== Nudt21, Cleavage and polyadenylation specificity factor subunit 5, Rattus norvegicus ==

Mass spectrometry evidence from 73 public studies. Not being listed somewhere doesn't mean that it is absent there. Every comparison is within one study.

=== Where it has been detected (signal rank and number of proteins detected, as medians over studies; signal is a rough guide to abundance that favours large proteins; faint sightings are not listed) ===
- oligodendrocyte precursor cells [#320 of 3400 (1 study)]
- R28 cells [#480 of 4200 (1 study)]
- ovary [#390 of 2400 (1 study)]
- INS-1 832/13 cells [#590 of 3200 (1 study)]
- INS-1E cells [#870 of 6300 (2 studies, 630 to 1100)]
- cultured neuronal cells [#980 of 6300 (1 study)]
- RCS cells [#810 of 3400 (1 study)]
- astrocytes [#880 of 3700 (1 study)]
- bone marrow mesenchymal stromal cells [#1300 of 7300 (1 study)]
- atrial cardiomyocytes [#1000 of 4400 (1 study)]
- heart primordium [#1300 of 7200 (1 study)]
- primitive heart tube [#1400 of 7100 (1 study)]
- C6 cells [#630 of 1300 (1 study)]
- cochlea [#800 of 2000 (1 study)]
- INS-1 cells [#1300 of 5000 (1 study)]
- lung [#1300 of 5100 (3 studies, 1000 to 1600)]
- spleen [#930 of 2600 (1 study)]
- testis [#1000 of 3000 (4 studies, 880 to 1100)]
- spinal cord [#1300 of 4900 (3 studies, 1300 to 2700)]
- PC12 cells [#1100 of 3600 (3 studies, 1100 to 1200)]
- NR8383 macrophages [#720 of 1300 (1 study)]
- kidney [#1400 of 5100 (5 studies, 1400 to 2000)]
- NR8383 cells [#1300 of 3700 (2 studies, 750 to 1800)]
- lateral septum [#1300 of 3800 (1 study)]
- neurointermediate lobe of pituitary [#1900 of 7400 (2 studies, 1700 to 2200)]
- prostate [#1500 of 3900 (1 study)]
- cardiomyocyte-neuron co-culture [#1200 of 2500 (1 study)]
- glomerulus [#2000 of 6200 (1 study)]
- skeletal muscle [#1500 of 3400 (1 study)]
- brain [#1500 of 3200 (5 studies, 1400 to 2100)]
- cerebral cortex [#1700 of 3900 (1 study)]
- heart ventricle [#1300 of 2100 (1 study)]
- submandibular gland [#1900 of 4700 (1 study)]
- liver [#1700 of 3500 (10 studies, middle half 1600 to 2000)]
- cardiomyocytes [#1700 of 3500 (4 studies, 720 to 2900)]
- visual cortex [#1300 of 1900 (1 study)]
- cardiac fibroblasts [#1600 of 2800 (1 study)]
- cortical neurons [#1700 of 3300 (2 studies, 1100 to 2400)]
- thymus [#1900 of 3800 (1 study)]
- kidney tubules [#2400 of 5900 (1 study)]
- heart [#2400 of 5500 (4 studies, 2200 to 2900)]
- Sertoli cells [#2200 of 4400 (1 study)]
- right atrium [#2600 of 5700 (1 study)]
- spermatids [#2200 of 4200 (1 study)]
- medial amygdala [#2300 of 4500 (1 study)]
- spermatocytes [#2400 of 4300 (1 study)]
- hippocampus [#2600 of 5200 (6 studies, 2000 to 2800)]
- left atrium [#2700 of 5600 (1 study)]
- frontal cortex [#2800 of 5800 (2 studies)]
- nucleus accumbens [#2900 of 5900 (2 studies, 2700 to 3100)]
- left ventricle [#2800 of 5400 (1 study)]
- right ventricle [#2800 of 5300 (1 study)]
- heart left ventricle [#2500 of 3900 (1 study)]

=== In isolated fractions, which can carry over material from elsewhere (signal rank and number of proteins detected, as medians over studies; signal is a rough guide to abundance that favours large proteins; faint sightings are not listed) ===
- INS-1E cells, nucleus [#250 of 9300 (1 study)]
- INS-1E cells, membranes [#380 of 9300 (1 study)]

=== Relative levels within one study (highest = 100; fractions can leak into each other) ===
- testis 100, spleen 71, lung 65, brain 52, down to heart 18
- fractions of INS-1E cells: nucleus 100, membranes 37, whole 20, cytoplasm 2

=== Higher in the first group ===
- morphine (10 mg/kg daily, 10 days) vs saline control, in liver microsomal fraction of adult male Wistar rats: 1.7× (n=3)

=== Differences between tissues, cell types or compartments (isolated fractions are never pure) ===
- cytoplasm vs total lysate, in Rattus norvegicus INS-1E cells: 11× lower (n=3)
- nucleus vs total lysate, in Rattus norvegicus INS-1E cells: 4.6× higher (n=3)
- liver vs brain, in Rattus norvegicus: 2.4× lower (n=8, technical repeats)
- testis vs liver, both fresh frozen, in Rattus norvegicus: 2.5× higher (n=4)